# Positive-mode lipid species in 1-month-old wild-type human iPSC-derived brain organoids

Brain organoids were grown from unedited human induced pluripotent stem cells and harvested after one month in culture. Whole organoids were briefly washed in ammonium acetate and snap-frozen. Lipids were then extracted and measured by LC-MS in positive ion mode, which detects choline-containing phospholipids, sphingolipids, ceramides and neutral glycerolipids well.

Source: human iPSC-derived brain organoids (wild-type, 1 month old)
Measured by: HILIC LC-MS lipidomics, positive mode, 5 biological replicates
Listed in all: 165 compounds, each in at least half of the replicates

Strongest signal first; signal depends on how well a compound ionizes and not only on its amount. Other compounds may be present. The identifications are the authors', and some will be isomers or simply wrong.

rank	molecule
1	PC 34:1
2	PC 32:1
3	PC 30:0
4	PC 32:0
5	PC 36:2
6	PC 34:2
7	PC 36:1
8	SM 18:1;O2/16:0
9	PC 34:0
10	PC 32:2
11	PC O-34:1
12	PC 36:3
13	SM 18:1;O2/24:1
14	PC 30:1
15	PC 38:2
16	PC 38:3
17	PC 28:0
18	PC 34:3
19	PC 38:4
20	PC 36:4
21	PC O-32:0
22	SM 18:1;O2/18:0
23	PC 40:4
24	PC 38:5
25	PC O-28:0
26	PC O-32:1
27	PC O-34:2
28	PC O-36:2
29	PC 38:6
30	LPC 16:0
31	SM 18:1;O2/14:0
32	LPC 18:1
33	PC 36:5
34	PC 40:7
35	PC 40:3
36	PC O-36:3
37	SM 18:1;O2/20:0
38	PC 34:4
39	PC O-34:0
40	SM 18:1;O2/22:0
41	PC O-36:1
42	PC 38:1
43	Cer 18:1;O2/24:1
44	Cer 18:1;O/18:1
45	PC 40:5
46	PC O-30:0
47	Cer 18:1;O2/16:0
48	Cer 18:0;O2/18:1 or Cer 18:1;O2/18:0
49	PC 40:6
50	PC O-38:3
51	PC O-32:2
52	PC O-38:4
53	PC O-38:5
54	PC O-38:2
55	HexCer 18:1;O2/16:0
56	PC 38:7
57	PC O-40:4
58	SM 18:1;O2/24:0
59	PC O-40:5
60	MG 18:1
61	PC O-36:5
62	TG 52:2
63	PC O-30:1
64	PC O-38:6
65	PC 40:2
66	Cholesterol
67	DG 36:1
68	Cer 18:1;O2/20:3
69	MG 16:0
70	TG 54:3
71	LPC 16:1
72	PC 36:0
73	SM 18:1;O2/18:1
74	PC O-34:3
75	TG 50:2
76	TG 52:3
77	PC O-36:4
78	Cer 18:0;O2/24:1 or Cer 18:1;O2/24:0
79	Cer 18:0;O2/18:0
80	LPC 14:0
81	PC O-40:3
82	SM 18:1;O2/16:1
83	LPC 20:4
84	Cer 18:1;O2/20:0
85	LPC 20:3
86	TG 54:2
87	Cer 18:0;O2/22:1 or Cer 18:1;O2/22:0
88	PC 40:8
89	HexCer 18:1;O2/22:0
90	PC O-40:6
91	TG 54:4
92	Cer 18:1;O2/22:1
93	Sphingosine
94	TG 56:5
95	TG 56:4
96	PC O-36:0
97	TG 52:1
98	Cer 18:1;O/22:1
99	1-Deoxymethylsphinganine
100	LPC 18:2
101	HexCer 18:1;O2/24:0
102	TG 56:3
103	Sphinganine
104	PC O-38:1
105	TG 52:4
106	TG 56:6
107	TG 48:2
108	TG 58:5
109	TG 58:7
110	PC O-38:7
111	PC 40:1
112	Cer 18:0;O/18:0
113	PC O-40:2
114	TG 56:7
115	LPC O-18:1
116	LPC 22:6
117	LPC O-16:0
118	TG 58:8
119	Cer 18:1;O/24:1
120	TG 58:6
121	Coenzyme Q10
122	TG 58:4
123	Cer 18:0;O2/20:0
124	LPC 22:5
125	TG 52:5
126	TG 56:2
127	Cer 18:0;O/24:1 or Cer 18:1;O/24:0
128	TG 50:4
129	Cer 18:1;O/18:0 or Cer 18:0;O/18:1
130	TG 48:0
131	Cer 18:0;O2/22:0
132	TG 54:7
133	TG 54:1
134	TG 56:8
135	DG 36:2
136	Cer 18:1;O2/18:1
137	TG 58:3
138	Cer 18:1;O/20:0
139	DG 34:1
140	LPC O-18:0
141	1-Deoxysphingosine
142	Cer 18:0;O/20:0
143	TG 48:3
144	LPC 20:5
145	Cer 18:1;O/22:0 or Cer 18:0;O/22:1
146	TG 58:9
147	TG 52:0
148	LPC O-18:2
149	PC O-40:1
150	Cer 18:0;O2/24:0
151	Cer 18:0;O/22:0
152	PC O-38:0
153	Cer 18:1;O2/20:4
154	PC 38:0
155	LPC 20:0
156	LPC O-16:1
157	TG 58:2
158	LPC O-20:4
159	TG 58:10
160	PC 40:0
161	DG 32:0
162	TG 54:8
163	LPC O-20:3
164	LPC 22:0
165	LPC O-20:5

Phosphatidylcholines fill most of the top ranks, led by PC 34:1, PC 32:1 and PC 30:0, with sphingomyelin SM 18:1;O2/16:0 the leading sphingolipid. Ceramides, triacylglycerols and diacylglycerols rank much lower. Ionization efficiency differs strongly between lipid classes, so ranks are best compared within a class.